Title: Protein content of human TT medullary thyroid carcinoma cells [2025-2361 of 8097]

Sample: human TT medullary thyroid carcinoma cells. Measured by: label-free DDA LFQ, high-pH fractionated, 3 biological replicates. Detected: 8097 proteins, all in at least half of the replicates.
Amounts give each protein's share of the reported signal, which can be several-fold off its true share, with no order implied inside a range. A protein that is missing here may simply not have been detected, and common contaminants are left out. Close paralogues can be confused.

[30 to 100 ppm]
AACS (Acetoacetyl-CoA synthetase); AARS2 (Alanine--tRNA ligase, mitochondrial); AATF (Protein AATF); ABCB1 (ATP-dependent translocase ABCB1); ABCF3 (ATP-binding cassette sub-family F member 3); ABI1 (Abl interactor 1); ACBD5 (Acyl-CoA-binding domain-containing protein 5); ACP1 (Low molecular weight phosphotyrosine protein phosphatase); ACSF3 (Malonate--CoA ligase ACSF3, mitochondrial); ACTR10 (Actin-related protein 10); ADGRG1 (Adhesion G-protein coupled receptor G1); ADPGK (ADP-dependent glucokinase).
ADRM1 (Proteasomal ubiquitin receptor ADRM1); AGFG1 (Arf-GAP domain and FG repeat-containing protein 1); AIMP2 (Aminoacyl tRNA synthase complex-interacting multifunctional protein 2); AKAP1 (A-kinase anchor protein 1, mitochondrial); ALKBH5 (RNA demethylase ALKBH5); AMPH (Amphiphysin); ANP32E (Acidic leucine-rich nuclear phosphoprotein 32 family member E); APLP2 (Amyloid beta precursor like protein 2); APOOL (MICOS complex subunit MIC27); ARAP1 (Arf-GAP with Rho-GAP domain, ANK repeat and PH domain-containing protein 1); ARF4 (ADP-ribosylation factor 4); ARID2 (AT-rich interactive domain-containing protein 2).
ATP13A1 (Endoplasmic reticulum transmembrane helix translocase); ATP1B3 (Sodium/potassium-transporting ATPase subunit beta-3); ATP6V1E1 (V-type proton ATPase subunit E 1); B4GAT1 (Beta-1,4-glucuronyltransferase 1); BAG2 (BAG family molecular chaperone regulator 2); BAG5 (BAG family molecular chaperone regulator 5); BAZ1A (Bromodomain adjacent to zinc finger domain protein 1A); BCR (Breakpoint cluster region protein); BLMH (Bleomycin hydrolase); BPTF (Nucleosome-remodeling factor subunit BPTF); BRIX1 (Ribosome biogenesis protein BRX1 homolog); BTF3L4 (Transcription factor BTF3 homolog 4).
C11orf98 (Uncharacterized protein C11orf98); C2CD5 (C2 domain-containing protein 5); C8orf82 (UPF0598 protein C8orf82); CA8 (Carbonic anhydrase-related protein); CAB39 (Calcium-binding protein 39); CAMSAP2 (Calmodulin-regulated spectrin-associated protein 2); CANT1 (Soluble calcium-activated nucleotidase 1); CASR (Extracellular calcium-sensing receptor); CBR3 (Carbonyl reductase [NADPH] 3); CCS (Copper chaperone for superoxide dismutase); CDC42BPA (Serine/threonine-protein kinase MRCK alpha); CDK11B (Cyclin-dependent kinase 11B).
CDK12 (Cyclin-dependent kinase 12); CEBPZ (CCAAT/enhancer-binding protein zeta); CEP41 (Centrosomal protein of 41 kDa); CFL2 (Cofilin-2); CGN (Cingulin); CHCHD2/CHCHD2P9 (Coiled-coil-helix-coiled-coil-helix domain-containing protein 2); CHDH (Choline dehydrogenase, mitochondrial); CHTOP (Chromatin target of PRMT1 protein); CLUH (Clustered mitochondria protein homolog); COBL (Protein cordon-bleu); COG4 (Conserved oligomeric Golgi complex subunit 4); COPS3 (COP9 signalosome complex subunit 3).
COPS7A (COP9 signalosome complex subunit 7a); COPS7B (COP9 signalosome complex subunit 7b); CPQ (Carboxypeptidase Q); CRK (Adapter molecule crk); CRYZ (Quinone oxidoreductase); CSNK2A2 (Casein kinase II subunit alpha'); CST3 (Cystatin-C); CUL4A (Cullin-4A); CUL5 (Cullin-5); CUX1 (Homeobox protein cut-like 1); DDX39A (ATP-dependent RNA helicase DDX39A); DDX50 (ATP-dependent RNA helicase DDX50).
DDX54 (ATP-dependent RNA helicase DDX54); DECR2 (Peroxisomal 2,4-dienoyl-CoA reductase [(3E)-enoyl-CoA-producing]); DENR (Density-regulated protein); DHX16 (Pre-mRNA-splicing factor ATP-dependent RNA helicase DHX16); DHX29 (ATP-dependent RNA helicase DHX29); DICER1 (Endoribonuclease Dicer); DIP2B (Disco-interacting protein 2 homolog B); DIS3 (Exosome complex exonuclease RRP44); DMAP1 (DNA methyltransferase 1-associated protein 1); DNAJC5 (DnaJ homolog subfamily C member 5); DNAJC9 (DnaJ homolog subfamily C member 9); DNTTIP2 (Deoxynucleotidyltransferase terminal-interacting protein 2).
DRG2 (Developmentally-regulated GTP-binding protein 2); EEFSEC (Selenocysteine-specific elongation factor); EIF1AX (Eukaryotic translation initiation factor 1A, X-chromosomal); EIF2B1 (Translation initiation factor eIF2B subunit alpha); EIF2B2 (Translation initiation factor eIF2B subunit beta); EIF2B3 (Translation initiation factor eIF2B subunit gamma); EIF2B4 (Translation initiation factor eIF2B subunit delta); EIF3K (Eukaryotic translation initiation factor 3 subunit K); ELAPOR1 (Endosome/lysosome-associated apoptosis and autophagy regulator 1); EMG1 (Ribosomal RNA small subunit methyltransferase NEP1); EPM2AIP1 (EPM2A-interacting protein 1); EPN1 (Epsin-1).
ERGIC2 (Endoplasmic reticulum-Golgi intermediate compartment protein 2); EXD2 (Exonuclease 3'-5' domain-containing protein 2); FAM20B (Glycosaminoglycan xylosylkinase); FAM50A (Protein FAM50A); FANCI (Fanconi anemia group I protein); FARP1 (FERM, ARHGEF and pleckstrin domain-containing protein 1); FASTKD2 (FAST kinase domain-containing protein 2, mitochondrial); FIBP (Acidic fibroblast growth factor intracellular-binding protein); FOXK1 (Forkhead box protein K1); FUNDC2 (FUN14 domain-containing protein 2); GADD45GIP1 (Large ribosomal subunit protein mL64); GALNS (N-acetylgalactosamine-6-sulfatase).
GATAD2B (Transcriptional repressor p66-beta); GCC2 (GRIP and coiled-coil domain-containing protein 2); GCDH (Glutaryl-CoA dehydrogenase, mitochondrial); GCH1 (GTP cyclohydrolase 1); GFM2 (Ribosome-releasing factor 2, mitochondrial); GNAI1 (Guanine nucleotide-binding protein G(i) subunit alpha-1); GNL1 (Guanine nucleotide-binding protein-like 1); GOLGA5 (Golgin subfamily A member 5); GOSR1 (Golgi SNAP receptor complex member 1); GPKOW (G-patch domain and KOW motifs-containing protein); GSPT2 (Eukaryotic peptide chain release factor GTP-binding subunit ERF3B); HEXIM1 (Protein HEXIM1).
HIP1 (Huntingtin-interacting protein 1); HM13 (Signal peptide peptidase); HRAS (GTPase HRas); HSPA2 (Heat shock-related 70 kDa protein 2); IBA57 (Iron-sulfur cluster assembly factor IBA57, mitochondrial); ICAM1 (Intercellular adhesion molecule 1); IDI1 (Isopentenyl-diphosphate Delta-isomerase 1); IGSF21 (Immunoglobulin superfamily member 21); ILVBL (2-hydroxyacyl-CoA lyase 2); KDM3B (Lysine-specific demethylase 3B); KGD4 (Alpha-ketoglutarate dehydrogenase component 4); KIAA1217 (Sickle tail protein homolog).
KIFBP (KIF-binding protein); KPNA2 (Importin subunit alpha-1); LACTB2 (Endoribonuclease LACTB2); LAMC1 (Laminin subunit gamma-1); LANCL2 (LanC-like protein 2); LARP4B (La-related protein 4B); LIG1 (DNA ligase 1); LIPA (Lysosomal acid lipase/cholesteryl ester hydrolase); LNPK (Endoplasmic reticulum junction formation protein lunapark); LRRC40 (Leucine-rich repeat-containing protein 40); LRRC41 (Leucine-rich repeat-containing protein 41); LYAR (Cell growth-regulating nucleolar protein).
LYPLA2 (Acyl-protein thioesterase 2); MCTS1 (Malignant T-cell-amplified sequence 1); MCU (Calcium uniporter protein, mitochondrial); METAP1 (Methionine aminopeptidase 1); MFN1 (Mitofusin-1); MON2 (Protein MON2 homolog); MPP7 (MAGUK p55 subfamily member 7); MRPL3 (Large ribosomal subunit protein uL3m); MRPL46 (Large ribosomal subunit protein mL46); MRPL50 (Large ribosomal subunit protein mL50); MRPS31 (Small ribosomal subunit protein mS31); MTA1 (Metastasis-associated protein MTA1).
MTCH1 (Mitochondrial carrier homolog 1); MVD (Diphosphomevalonate decarboxylase); MYO5A (Unconventional myosin-Va); NAA10 (N-alpha-acetyltransferase 10); NAE1 (NEDD8-activating enzyme E1 regulatory subunit); NAPB (Beta-soluble NSF attachment protein); NDUFA11 (NADH dehydrogenase [ubiquinone] 1 alpha subcomplex subunit 11); NDUFA12 (NADH dehydrogenase [ubiquinone] 1 alpha subcomplex subunit 12); NDUFAF3 (NADH dehydrogenase [ubiquinone] 1 alpha subcomplex assembly factor 3); NDUFAF4 (NADH dehydrogenase [ubiquinone] 1 alpha subcomplex assembly factor 4); NDUFB4 (NADH dehydrogenase [ubiquinone] 1 beta subcomplex subunit 4); NECAP1 (Adaptin ear-binding coat-associated protein 1).
NECTIN2 (Nectin-2); NEU1 (Sialidase-1); NFS1 (Cysteine desulfurase); NIT2 (Omega-amidase NIT2); NLRP2 (NACHT, LRR and PYD domains-containing protein 2); NME4 (Nucleoside diphosphate kinase, mitochondrial); NOL10 (Nucleolar protein 10); NOL6 (Nucleolar protein 6); NOLC1 (Nucleolar and coiled-body phosphoprotein 1); NPC2 (NPC intracellular cholesterol transporter 2); NSDHL (Sterol-4-alpha-carboxylate 3-dehydrogenase, decarboxylating); NUDCD1 (NudC domain-containing protein 1).
NUDT16L1 (Tudor-interacting repair regulator protein); NUFIP2 (FMR1-interacting protein NUFIP2); NUP188 (Nucleoporin NUP188); NUP85 (Nuclear pore complex protein Nup85); PACS1 (Phosphofurin acidic cluster sorting protein 1); PAF1 (RNA polymerase II-associated factor 1 homolog); PAFAH1B2 (Platelet-activating factor acetylhydrolase IB subunit alpha2); PAK1 (Serine/threonine-protein kinase PAK 1); PAPSS1 (Bifunctional 3'-phosphoadenosine 5'-phosphosulfate synthase 1); PCCB (Propionyl-CoA carboxylase beta chain, mitochondrial); PCNP (PEST proteolytic signal-containing nuclear protein); PDE12 (2',5'-phosphodiesterase 12).
PDE4DIP (Myomegalin); PDIA5 (Protein disulfide-isomerase A5); PGM3 (Phosphoacetylglucosamine mutase); PGP (Glycerol-3-phosphate phosphatase); PHF3 (PHD finger protein 3); PIGK (GPI-anchor transamidase); PIK3R4 (Phosphoinositide 3-kinase regulatory subunit 4); PLIN3 (Perilipin-3); POLD1 (DNA polymerase delta catalytic subunit); POLR1C (DNA-directed RNA polymerases I and III subunit RPAC1); POM121 (Nuclear envelope pore membrane protein POM 121); PON3 (Serum paraoxonase/lactonase 3).
PPAT (Amidophosphoribosyltransferase); PPID (Peptidyl-prolyl cis-trans isomerase D); PPIE (Peptidyl-prolyl cis-trans isomerase E); PPM1A (Protein phosphatase 1A); PPM1L (Protein phosphatase 1L); PPOX (Protoporphyrinogen oxidase); PPP1R10 (Serine/threonine-protein phosphatase 1 regulatory subunit 10); PPP1R14B (Protein phosphatase 1 regulatory subunit 14B); PPP2R5E (Serine/threonine-protein phosphatase 2A 56 kDa regulatory subunit epsilon isoform); PPP3CA (Protein phosphatase 3 catalytic subunit alpha); PPP4R3A (Serine/threonine-protein phosphatase 4 regulatory subunit 3A); PRKAG1 (5'-AMP-activated protein kinase subunit gamma-1).
PRKAR2B (cAMP-dependent protein kinase type II-beta regulatory subunit); PRRC1 (Protein PRRC1); PSMB8 (Proteasome subunit beta type-8); PSMD5 (26S proteasome non-ATPase regulatory subunit 5); PTGES2 (Prostaglandin E synthase 2); PTPN1 (Tyrosine-protein phosphatase non-receptor type 1); PTPN6 (Tyrosine-protein phosphatase non-receptor type 6); PTPRF (Receptor-type tyrosine-protein phosphatase F); PTRH2 (Peptidyl-tRNA hydrolase 2, mitochondrial); PTRHD1 (Putative peptidyl-tRNA hydrolase PTRHD1); PUM3 (Pumilio homolog 3); PUS1 (Pseudouridylate synthase 1 homolog).
PWP2 (Periodic tryptophan protein 2 homolog); RABGGTA (Geranylgeranyl transferase type-2 subunit alpha); RACGAP1 (Rac GTPase-activating protein 1); RALGAPB (Ral GTPase-activating protein subunit beta); RBM26 (RNA-binding protein 26); RBM28 (RNA-binding protein 28); RBM34 (RNA-binding protein 34); RCOR1 (REST corepressor 1); RFX1 (MHC class II regulatory factor RFX1); RHOG (Rho-related GTP-binding protein RhoG); RING1 (E3 ubiquitin-protein ligase RING1); RIOX1 (Ribosomal oxygenase 1).
RMDN1 (Regulator of microtubule dynamics protein 1); RPF2 (Ribosome production factor 2 homolog); RPL32 (Large ribosomal subunit protein eL32); RRM2 (Ribonucleoside-diphosphate reductase subunit M2); RRP1B (Ribosomal RNA processing protein 1 homolog B); RRS1 (Ribosome biogenesis regulatory protein homolog); RUFY1 (RUN and FYVE domain-containing protein 1); RUSF1 (RUS family member 1); SAR1B (Small COPII coat GTPase SAR1B); SARS2 (Serine--tRNA ligase, mitochondrial); SCPEP1 (Retinoid-inducible serine carboxypeptidase); SDF2L1 (Stromal cell-derived factor 2-like protein 1).
SDSL (Serine dehydratase-like); SEC13 (Protein SEC13 homolog); SEC16A (Protein transport protein Sec16A); SEC61B (Protein transport protein Sec61 subunit beta); SEMA4C (Semaphorin-4C); SF3B4 (Splicing factor 3B subunit 4); SGTA (Small glutamine-rich tetratricopeptide repeat-containing protein alpha); SH3KBP1 (SH3 domain-containing kinase-binding protein 1); SIPA1L3 (Signal-induced proliferation-associated 1-like protein 3); SLC12A7 (Solute carrier family 12 member 7); SMAP1 (Stromal membrane-associated protein 1); SMARCD1 (SWI/SNF-related matrix-associated actin-dependent regulator of chromatin subfamily D member 1).
SMC6 (Structural maintenance of chromosomes protein 6); SNX27 (Sorting nexin-27); SNX9 (Sorting nexin-9); SRCAP (Helicase SRCAP); SRSF5 (Serine/arginine-rich splicing factor 5); SST (Somatostatin); STIM2 (Stromal interaction molecule 2); STK3 (Serine/threonine-protein kinase 3); STK39 (STE20/SPS1-related proline-alanine-rich protein kinase); STRBP (Spermatid perinuclear RNA-binding protein); STRN (Striatin); STT3B (Dolichyl-diphosphooligosaccharide--protein glycosyltransferase subunit STT3B).
STX12 (Syntaxin-12); STX1A (Syntaxin-1A); STX7 (Syntaxin-7); STX8 (Syntaxin-8); SYAP1 (Synapse-associated protein 1); SYT5 (Synaptotagmin-5); TAOK3 (Serine/threonine-protein kinase TAO3); TAPT1 (Transmembrane anterior posterior transformation protein 1 homolog); TBL1XR1 (F-box-like/WD repeat-containing protein TBL1XR1); TERF2IP (Telomeric repeat-binding factor 2-interacting protein 1); TFB2M (Dimethyladenosine transferase 2, mitochondrial); TFG (Protein TFG).
THOC6 (THO complex subunit 6); THOP1 (Thimet oligopeptidase); THY1 (Thy-1 membrane glycoprotein); TIPRL (TIP41-like protein); TMX2 (Thioredoxin-related transmembrane protein 2); TMX4 (Thioredoxin-related transmembrane protein 4); TOLLIP (Toll-interacting protein); TOMM34 (Mitochondrial import receptor subunit TOM34); TPBG (Trophoblast glycoprotein); TPMT (Thiopurine S-methyltransferase); TRIM2 (Tripartite motif-containing protein 2); TRMT112 (Multifunctional methyltransferase subunit TRM112-like protein).
TTC1 (Tetratricopeptide repeat protein 1); TUBB4A (Tubulin beta-4A chain); TUBG1 (Tubulin gamma-1 chain); TUBGCP3 (Gamma-tubulin complex component 3); TXN2 (Thioredoxin, mitochondrial); TXNRD2 (Thioredoxin reductase 2, mitochondrial); UBQLN1 (Ubiquilin-1); UBQLN4 (Ubiquilin-4); UBXN4 (UBX domain-containing protein 4); UBXN7 (UBX domain-containing protein 7); UCHL3 (Ubiquitin carboxyl-terminal hydrolase isozyme L3); UFD1 (Ubiquitin recognition factor in ER-associated degradation protein 1).
UFSP2 (Ufm1-specific protease 2); USP15 (Ubiquitin carboxyl-terminal hydrolase 15); UTP15 (U3 small nucleolar RNA-associated protein 15 homolog); UTP20 (Small subunit processome component 20 homolog); VPS13A (Intermembrane lipid transfer protein VPS13A); VPS29 (Vacuolar protein sorting-associated protein 29); VPS4A (Vacuolar protein sorting-associated protein 4A); VPS51 (Vacuolar protein sorting-associated protein 51 homolog); VPS52 (Vacuolar protein sorting-associated protein 52 homolog); VPS53 (Vacuolar protein sorting-associated protein 53 homolog); WASHC5 (WASH complex subunit 5); WDR37 (WD repeat-containing protein 37).
WDR43 (WD repeat-containing protein 43); WDR44 (WD repeat-containing protein 44); WDR77 (Methylosome protein WDR77); WDR82 (WD repeat-containing protein 82); WNK1 (Serine/threonine-protein kinase WNK1); XRCC1 (DNA repair protein XRCC1); YES1 (Tyrosine-protein kinase Yes); YTHDC1 (YTH domain-containing protein 1); YTHDF3 (YTH domain-containing family protein 3); ZC3H15 (Zinc finger CCCH domain-containing protein 15); ZC3H18 (Zinc finger CCCH domain-containing protein 18); ZMYND8 (MYND-type zinc finger-containing chromatin reader ZMYND8).
ZNF207 (BUB3-interacting and GLEBS motif-containing protein ZNF207).